Title: RMDN2, Regulator of microtubule dynamics protein 2, Homo sapiens

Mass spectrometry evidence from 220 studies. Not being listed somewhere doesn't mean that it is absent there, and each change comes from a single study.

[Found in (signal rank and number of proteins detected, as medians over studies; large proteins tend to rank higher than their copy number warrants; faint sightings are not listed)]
QH cells | rank 270 of 3500 (1 study)
adrenal medulla | rank 430 of 2400 (1 study)
OE33 cells | rank 660 of 3700 (1 study)
pheochromocytoma cells | rank 760 of 3600 (1 study)
granulosa cells | rank 840 of 4000 (4 studies, 560 to 2000)
K029A cells | rank 1100 of 6600 (1 study)
cancer-associated fibroblasts | rank 1100 of 6400 (1 study)
adrenal gland | rank 1200 of 6300 (3 studies, 960 to 1400)
RCC4 cells | rank 1300 of 6300 (1 study)
liver spheroids | rank 1400 of 5900 (1 study)
pancreatic cancer cells | rank 1200 of 4000 (1 study)
hepatocytes | rank 1100 of 3500 (7 studies, 920 to 1400)
liver | rank 1300 of 4700 (20 studies, middle half 1100 to 1700)
synovial membrane | rank 1700 of 7000 (1 study)
NCI-H929 cells | rank 2000 of 8500 (1 study)
fibroblasts (Homo sapiens with Human betaherpesvirus 5) | rank 1800 of 6900 (1 study)
hepatocyte spheroids | rank 1300 of 3200 (3 studies, 1200 to 1300)
primary hepatocytes | rank 1600 of 4900 (3 studies, 1200 to 2000)
bile duct | rank 1600 of 4600 (1 study)
metastatic pancreatic ductal adenocarcinoma tumor | rank 2000 of 7000 (1 study)
sensorimotor cortex | rank 1400 of 3200 (1 study)
glioblastoma primary cells | rank 1400 of 3200 (1 study)
middle temporal gyrus | rank 1500 of 3200 (1 study)
blood platelets | rank 1800 of 4100 (1 study)
valve interstitial cells | rank 2600 of 7600 (1 study)
cancer cell lines | rank 2500 of 6600 (1 study)
pancreatic stroma | rank 2300 of 5300 (1 study)
OV231 cells | rank 2700 of 7200 (1 study)
pericytes | rank 2600 of 6500 (1 study)
melanoma | rank 2800 of 7300 (1 study)
NBL-S cells | rank 2100 of 3900 (1 study)
HFFF-TERT fibroblasts (Homo sapiens with human cytomegalovirus) | rank 2600 of 5800 (1 study)
kidney | rank 2500 of 5200 (2 studies, 2300 to 2600)
iPSC-derived astrocytes | rank 2700 of 6000 (2 studies, 2600 to 2900)
naive T cells | rank 2600 of 5400 (1 study)
renal proximal tubular epithelial cells | rank 2800 of 6400 (1 study)
dermal fibroblasts | rank 2700 of 5800 (4 studies, 1800 to 3800)
AsPC-1 cells | rank 3000 of 6700 (1 study)
renal proximal tubular epithelial cells (Homo sapiens with BK polyomavirus) | rank 2900 of 6400 (1 study)
jejunal enterocytes | rank 2900 of 6200 (1 study)
skeletal muscle | rank 2600 of 5100 (1 study)
kidney tubulointerstitium | rank 3100 of 6800 (1 study)
iPSC-derived macrophages | rank 3600 of 9100 (1 study)
skeletal muscle myotubes | rank 2200 of 3300 (1 study)
pericytes (Homo sapiens with Human immunodeficiency virus 1 with Severe acute respiratory syndrome coronavirus 2) | rank 3100 of 6500 (1 study)
bone marrow mesenchymal stromal cells | rank 2700 of 4800 (2 studies, 2300 to 3000)
hepatic stellate cells | rank 3100 of 6400 (1 study)
prostate cancer organoids | rank 3300 of 7100 (1 study)
lung tumor | rank 3200 of 6600 (3 studies, 980 to 4300)
pericytes (Homo sapiens with Severe acute respiratory syndrome coronavirus 2) | rank 3100 of 6500 (1 study)
monocyte-derived mature dendritic cells | rank 2400 of 3800 (1 study)
monocyte-derived mature dendritic cells (Homo sapiens with Human alphaherpesvirus 1) | rank 2400 of 3900 (1 study)
mesenchymal stem cells | rank 3400 of 7500 (1 study)
exocrine pancreas parenchyma | rank 3100 of 5900 (1 study)
MNT-1 cells | rank 3000 of 5800 (2 studies, 1400 to 4700)
left ventricle | rank 3300 of 6700 (2 studies, 2900 to 3700)
synovial fibroblasts | rank 3100 of 6000 (1 study)
SW1463 cells | rank 3800 of 8600 (1 study)
colon mucosa | rank 2900 of 4900 (1 study)
microglia | rank 3500 of 7200 (1 study)
N/TERT keratinocytes | rank 2900 of 4700 (1 study)
143B cells | rank 2900 of 4500 (1 study)
HFFF-TERT fibroblasts (Homo sapiens with Human betaherpesvirus 5) | rank 3600 of 7000 (2 studies, 3100 to 4200)
THP-1 macrophages | rank 3200 of 5500 (2 studies, 2600 to 3900)
myocardium | rank 3400 of 6000 (1 study)
colon | rank 2900 of 4400 (3 studies, 2300 to 3800)
peripheral blood mononuclear cells | rank 3400 of 5900 (2 studies, 2200 to 4500)
anterior lens capsule | rank 3300 of 5500 (1 study)
1BR3-hTERT cells | rank 3900 of 7400 (1 study)
gastric cancer cell lines | rank 3900 of 7500 (1 study)
craniopharyngioma | rank 3300 of 5300 (1 study)
breast | rank 3900 of 7300 (1 study)
pancreatic tumor | rank 4200 of 8200 (2 studies, 2500 to 5900)
MRC-5 cells | rank 3500 of 5900 (1 study)
heart left ventricle | rank 3800 of 6800 (2 studies, 2900 to 4700)
GAMG cells | rank 3700 of 6600 (1 study)
MRC-5 cells (Homo sapiens with Simian adenovirus Y25 with Severe acute respiratory syndrome coronavirus 2) | rank 3600 of 5900 (1 study)
astrocytes | rank 3500 of 5600 (1 study)
TIG-3 cells | rank 4000 of 6700 (1 study)
cervical squamous cell carcinoma cells | rank 3900 of 6300 (1 study)
SU.86.86 cells | rank 4400 of 7900 (1 study)
exocrine pancreas | rank 3800 of 5800 (2 studies, 3300 to 4200)
interventricular septum | rank 3700 of 5400 (1 study)
CD34+ hematopoietic stem/progenitor cells | rank 4100 of 7000 (1 study)
proximal tubular epithelial cells | rank 4000 of 6400 (1 study)
A549 cells (Homo sapiens with Simian adenovirus Y25 with Severe acute respiratory syndrome coronavirus 2) | rank 4000 of 6400 (1 study)
colon goblet cells | rank 4100 of 6800 (1 study)
KM12 cells | rank 4100 of 6700 (1 study)
monocyte-derived macrophages | rank 3900 of 5900 (3 studies, 2300 to 3900)
DKFZ-BT66 cells | rank 3800 of 5700 (1 study)
lung | rank 4800 of 8800 (3 studies, 3900 to 5700)
head and neck squamous cell carcinoma tumor | rank 4900 of 9200 (1 study)
glioblastoma cells | rank 4800 of 8700 (2 studies, 4600 to 5000)
SUM159PT cells | rank 4100 of 6200 (2 studies, 3300 to 4900)
KYSE-270 cells | rank 4700 of 8300 (1 study)
U2OS cells | rank 4500 of 7400 (5 studies, 3600 to 5500)
retinal pigment epithelium | rank 4500 of 7100 (1 study)
iPSC-derived microglia | rank 4300 of 6500 (1 study)
HepG2 cells | rank 4800 of 8200 (5 studies, 2900 to 5600)
organotypic epidermis | rank 4400 of 6700 (1 study)
colorectal tumor | rank 5400 of 10000 (1 study)
ovarian tumor | rank 4800 of 7700 (2 studies, 4100 to 5500)
D283 Med cells | rank 5400 of 9600 (1 study)
MIA PaCa-2 cells | rank 5100 of 8600 (1 study)
mesangial cells | rank 4600 of 6800 (1 study)
jejunal mucosa | rank 4500 of 6400 (1 study)
JJN-3 cells | rank 5200 of 8400 (1 study)
NCI-H660 cells | rank 5500 of 9500 (1 study)
cholangiocytes | rank 4900 of 7500 (1 study)
N/TERT-1 keratinocytes | rank 4700 of 6900 (1 study)
HT-1080 cells | rank 5300 of 8900 (1 study)
pancreatic islets | rank 4700 of 6900 (1 study)
Huh7 cells (Homo sapiens with MERS coronavirus) | rank 4700 of 6900 (1 study)
A549 cells | rank 5100 of 7900 (9 studies, middle half 4300 to 5400)
ARPE-19 cells | rank 5200 of 8300 (1 study)
NB1 cells | rank 5300 of 8300 (2 studies, 4400 to 6200)
Huh7 cells | rank 5400 of 8600 (2 studies, 4300 to 6500)
MDA-MB-231 cells | rank 5400 of 8500 (2 studies, 5300 to 5400)
DAOY cells | rank 4900 of 7000 (1 study)
BT-20 cells | rank 5400 of 8100 (1 study)
HEK293 Flp-In cells | rank 5500 of 8400 (1 study)
SH-SY5Y cells | rank 5600 of 8700 (7 studies, 2900 to 6500)
A549 cells (Homo sapiens with Influenza A virus) | rank 5700 of 8600 (3 studies, 3000 to 5900)
MEL202 R625G-DEG cells | rank 5500 of 7900 (1 study)
PSN1 cells | rank 5900 of 8900 (1 study)
HT-29 cells | rank 6100 of 9400 (2 studies)
lentoid bodies | rank 6000 of 8700 (1 study)
PC-3 cells | rank 6100 of 9000 (1 study)
LNCaP cells | rank 6100 of 8800 (1 study)
1321N1 cells | rank 7000 of 11000 (1 study)
LS180 cells | rank 7100 of 11000 (1 study)
SK-MEL-28 cells | rank 7400 of 11000 (1 study)
MDA-MB-468 cells | rank 7400 of 11000 (1 study)

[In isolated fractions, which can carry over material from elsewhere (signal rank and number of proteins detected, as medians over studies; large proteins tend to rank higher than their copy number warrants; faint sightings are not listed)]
liver, microsomes | rank 850 of 3800 (1 study)
retinal pigment epithelium, mitochondria-enriched fraction | rank 940 of 4100 (1 study)
liver, low-speed pellet | rank 1000 of 3600 (1 study)

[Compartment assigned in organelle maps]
mitochondrion (UniProt gives membrane and cytoplasm) | NCI-H1568 cells, NCI-H1975 cells, NCI-H2009 cells, NCI-H727 cells, liver, SGBS adipocytes, THP-1 cells

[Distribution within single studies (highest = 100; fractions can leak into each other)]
thyroid cancer cells 100, pleura cancer cell lines 74, central nervous system cancer cell lines 66, prostate cancer cell lines 55, down to haematopoietic and lymphoid cancer cell lines 29
HCC1937 cells 100, HCC70 cells 99, HCC1954 cells 69, HCC1569 cells 61, down to HCC1187 cells 42
SUM149PT cells 100, MDA-MB-157 cells 87, BT-20 cells 67, T47D cells 65, down to HCC1419 cells 35
MDA-MB-231 cells 100, MDA-MB-468 cells 98, HCC1937 cells 56, BT-549 cells 53, down to MDA-MB-453 cells 24
hepatocytes 100, Kupffer cells 6, hepatic stellate cells 4, liver sinusoidal endothelial cells 1
MN-60 cells 100, CCRF-SB cells 80, COG-LL-402h cells 74, TMD5 cells 56, down to PEER cells 7
AsPC-1 cells 100, HPAC cells 31, MIA PaCa-2 cells 6, SW1990 cells 5, down to PANC-1 cells 3
MDA-MB-231 cells mitochondria 100, T47D cells mitochondria 11, MCF-12F cells mitochondria 1

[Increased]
6 Gy irradiation (48 h) vs untreated, in PBRM1 knockout cells, in human 1BR3-hTERT immortalized fibroblasts: 1.4× (n=2)
bleomycin (60 ug/mL, 72 h) vs DMSO control, in human A549 lung adenocarcinoma cells: 1.6× (n=5)
osteogenic induction for 14 days vs growth medium (day 0), mock control cells, in human ASC/TERT1 adipose-derived mesenchymal stem cells carrying an empty vector: 3.5× (n=3)
osteogenic induction for 14 days vs growth medium (day 0), control shRNA cells, in human ASC/TERT1 adipose-derived mesenchymal stem cells carrying a control shRNA vector: 5.5× (n=3)
STM METTL3 inhibitor vs DMSO, in cultured human cells: 1.5× (n=4)
rosiglitazone vs solvent control, in adipocytes differentiated in culture from stromal vascular fraction cells of human subcutaneous adipose tissue: 2.2× (n=7)
YRDC knockdown vs control knockdown, both in high threonine medium, in human GSC456 glioblastoma stem cells: 1.4× (n=4)
PHD2 and GSTP1 double knockout vs control, in human HT29 colorectal cancer cells: 1.5× (n=3)
Inflachromene (5 days) vs untreated, in proliferative early-passage human IMR90 lung fibroblasts: 3.6× (n=3)
serum starvation (0.01% FBS, 1 day) vs complete medium, in proliferative early-passage human IMR90 lung fibroblasts: 1.6× (n=3)
day 1 vs day 0 of neuronal differentiation, in H9 human embryonic stem cells differentiating into induced neurons by NGN2 induction: 1.4× (n=2)
day 2 vs day 0 of neuronal differentiation, in H9 human embryonic stem cells differentiating into induced neurons by NGN2 induction: 1.4× (n=2)
day 4 vs day 0 of neuronal differentiation, in H9 human embryonic stem cells differentiating into induced neurons by NGN2 induction: 1.6× (n=2)
day 6 vs day 0 of neuronal differentiation, in H9 human embryonic stem cells differentiating into induced neurons by NGN2 induction: 1.5× (n=2); this study has 3 more such comparisons
flagellin plus LPS (24 h) vs no treatment, in preterm infant-derived intestinal epithelial organoid monolayers: 2.1× (n=3)
day 60 vs day 5 of maturation, wild type, in human iPSC-derived cardiomyocytes: 5.7× (n=3)
passage 0 vs day 17 of differentiation, in human induced pluripotent stem cells differentiated into keratinocytes in culture: 3.6× (n=5)
day 17 of differentiation vs day 0 iPSCs, in human Ff-I01 iPSCs differentiated into hepatocyte-like cells in 2D culture: 4.1× (n=2)
day 21 of differentiation vs day 0 iPSCs, in human Ff-I01 iPSCs differentiated into hepatocyte-like cells in 2D culture: 5× (n=3)
imatinib-resistant ImR vs parental K562, both drug-free, in human K562 chronic myeloid leukemia cells and their imatinib-resistant derivative ImR: 1.4× (n=4)
hepatocellular carcinoma vs intrahepatic cholangiocarcinoma on normal liver, in fresh-frozen tumour tissue from patients with liver or bile duct cancers: 3.1× (n=6)
palbociclib (7 days) vs DMSO, in serum-containing medium, in human MDA-MB-231 breast cancer cells: 2.6× (n=2)
palbociclib (7 days) vs DMSO, serum-free medium for the last 24 h, in human MDA-MB-231 breast cancer cells: 2.6× (n=3)
NPC1 knockout vs wild type, in human MNT-1 melanoma cells: 2.2× (n=3)
CAF-induced MDSC vs immature dendritic cells, in monocyte-derived myeloid cells from healthy human blood donors: 2.5× (n=3)
ALKAL2 with lorlatinib vs ALKAL2 alone, 24 h, in human NB1 neuroblastoma cells: 1.4× (n=2)
500 nM brequinar (7 days) vs DMSO, in human PaTu-8902 pancreatic cancer cells: 2× (n=3)
5 uM brequinar (7 days) vs DMSO, in human PaTu-8902 pancreatic cancer cells: 2.7× (n=3)
retinoic acid in 10% FBS for 6 days vs undifferentiated, in human SH-SY5Y neuroblastoma cells: 3.6× (n=3)
retinoic acid then retinoic acid plus TPA in 10% FBS for 6 days vs undifferentiated, in human SH-SY5Y neuroblastoma cells: 2.7× (n=3)
temozolomide for 6 days vs untreated, in human U251 glioblastoma cells under continuous temozolomide treatment: 2.3× (n=5)
temozolomide for 10 days vs untreated, in human U251 glioblastoma cells under continuous temozolomide treatment: 2.1× (n=5)
TBXT-inhibiting DARPin D4 vs control DARPin E3_5, both with IGFBP3 knockout, in human UM-Chor1 chordoma cells expressing Cas9: 3× (n=3)
aging vs control, in human WI-38 fibroblast cells: 2.2×

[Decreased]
12 h vs 0 h in culture, untreated, in human A375 melanoma cells: 3.2× (n=3)
SARS-CoV-2 infection vs mock, in primary human brain astrocytes cultured from healthy cortical tissue: 1.5× (n=3)
HIV-1 and SARS-CoV-2 co-infection vs mock, in primary human brain astrocytes cultured from healthy cortical tissue: 1.5× (n=3)
EBV infection (2 days) vs uninfected, in primary B cells isolated from human peripheral blood and cultured: 1.6× (n=3)
EBV infection (4 days) vs uninfected, in primary B cells isolated from human peripheral blood and cultured: 3.2× (n=3)
EBV infection (7 days) vs uninfected, in primary B cells isolated from human peripheral blood and cultured: 5.8× (n=3)
EBV infection (14 days) vs uninfected, in primary B cells isolated from human peripheral blood and cultured: 7.6× (n=3)
EBV infection (28 days) vs uninfected, in primary B cells isolated from human peripheral blood and cultured: 7.5× (n=3)
triple-negative breast tumor vs matched adjacent non-tumor tissue, in surgically resected breast tissue from patients with triple-negative breast cancer: 2.2× (n=9)
alpha variant SARS-CoV-2 (7 days) vs not infected, in human Calu-3 lung adenocarcinoma cells: 1.3× (n=3)
development group (neonates and infants) vs children and adults, in brain microvessels isolated from post-mortem human cortex: 5.3× (n=10)
colorectal cancer tumor vs adjacent normal tissue, in colon tissue from colorectal cancer patients: 1.7× (n=45)
iPSC 201B7 vs parental dermal fibroblasts, in human induced pluripotent stem cells 201B7 vs human dermal fibroblasts HDF1388 in culture: 9.5× (n=3)
chronic BRAF-inhibitor resistant vs parental, both DMSO-treated, in human K029A melanoma cells: 4.6× (n=3)
hepatocellular carcinoma tumor vs adjacent non-tumor tissue, in liver tissue from patients with hepatocellular carcinoma: 6.6× (n=124)
hepatocellular carcinoma tumor vs matched adjacent non-tumor tissue, in liver tissue of hepatocellular carcinoma patients: 4.1× (n=8)
lymphocyte-rich hepatocellular carcinoma vs adjacent normal tissue, in formalin-fixed paraffin-embedded liver tissue from patients with hepatocellular carcinoma: 2.7× (n=13)
hepatocellular carcinoma tumor vs adjacent non-tumorous liver, in immune cell-depleted cell pellets (tumor, hepatocyte and stromal cells) from liver tissue of patients with hepatocellular carcinoma: 2.9× (n=29)
LNCaP prostate cancer cells vs benign RWPE-1 cells, both in MEM, in human LNCaP prostate cancer cells vs human RWPE-1 benign prostate epithelial cells: 2.7× (n=3)
squamous cell carcinoma vs adenocarcinoma, in early-stage non-small cell lung cancer tumours: 1.7× (n=32)
large cell carcinoma vs adenocarcinoma, in early-stage non-small cell lung cancer tumours: 1.6× (n=22)
large cell neuroendocrine carcinoma vs adenocarcinoma, in early-stage non-small cell lung cancer tumours: 1.9× (n=10)
radioresistant vs parental (radiosensitive), in human MDA-MB-231 triple-negative breast cancer cells: 3.2× (n=3)
signet ring carcinoma cells vs non-cancerous epithelial cells, in laser-microdissected cells from formalin-fixed prostate tissue of a patient with signet ring cell carcinoma: 2× (n=3)
differentiation for 10 days vs undifferentiated, wild type, in human SH-SY5Y neuroblastoma cells: 1.8× (n=3)

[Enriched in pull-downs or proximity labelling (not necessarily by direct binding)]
His-VAPA pull-down vs His-GFP alone, in His-tag pull-downs from cultured human cells: 5.6× (n=4)
TOM20-miniTurbo BioID vs CPT1A-miniTurbo BioID control, in streptavidin pull-downs of biotinylated proteins from human HCT116 cells expressing endogenous miniTurbo fusions: 3.4× (n=2)
TOMM22-FLAG pull-down vs empty vector pull-down, both after tBu-PhoX crosslinking, in anti-FLAG pull-downs from mitochondria of human HEK293T cells: quantified only in TOMM22-FLAG crosslinked (n=5)
3D spheres enriched for cancer stem cells vs adherent 2D culture, in primary high-grade serous ovarian cancer cells derived from patient ascites and cultured ex vivo: 2.2× (n=10)

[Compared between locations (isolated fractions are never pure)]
membrane/organelle fraction vs cytosol, resting cells, in Homo sapiens CD4+ T cells: 4.9× higher (n=3)
isolated cerebral vessels vs bulk cortical tissue, in cortical brain tissue of healthy adult humans: 6.8× higher (n=4)
nuclear vs cytoplasmic fraction, mock-infected, in Homo sapiens foreskin fibroblasts: quantified only in Nucleus mock (n=3)
hepatic stellate cells vs hepatocytes, in Homo sapiens: 18× lower (n=3)
liver sinusoidal endothelial cells vs hepatocytes, in Homo sapiens: 100× lower (n=3)